ZFP30 Zinc finger protein 30 homolog, Homo sapiens

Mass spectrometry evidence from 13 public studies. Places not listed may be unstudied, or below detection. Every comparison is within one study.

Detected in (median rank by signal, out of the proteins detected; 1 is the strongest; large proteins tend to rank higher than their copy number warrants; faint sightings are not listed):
cancer cell lines [#4000 of 7300 (1 study)]
HEK293T cells [#4600 of 7600 (2 studies, 3900 to 5400)]
D283 Med cells [#5300 of 9600 (1 study)]
Merkel cell carcinoma xenograft tumor (Homo sapiens with Mus musculus) [#5900 of 11000 (1 study)]
HEK293 cells [#5500 of 8700 (3 studies, 5000 to 6400)]
prostate cancer cells [#6000 of 9600 (1 study)]

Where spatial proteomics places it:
nucleus [NCI-H1568 cells, NCI-H1975 cells, NCI-H2009 cells, NCI-H727 cells]

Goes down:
human LNCaP cells; compound T (48 h) vs DMSO: 2.7× (n=3)
human SW620 colorectal adenocarcinoma cells vs human SW480 colorectal adenocarcinoma cells; SW620 vs SW480 cells: 1.6× (n=3)
human UM-Chor1 chordoma cells expressing Cas9; TBXT-inhibiting DARPin D4 vs control DARPin E3_5, both with non-targeting sgRNA: quantified only in control (n=3)
human UM-Chor1 chordoma cells expressing Cas9; TBXT-inhibiting DARPin D4 vs control DARPin E3_5, both with IGFBP3 knockout: quantified only in IGFBP3 KO (n=3)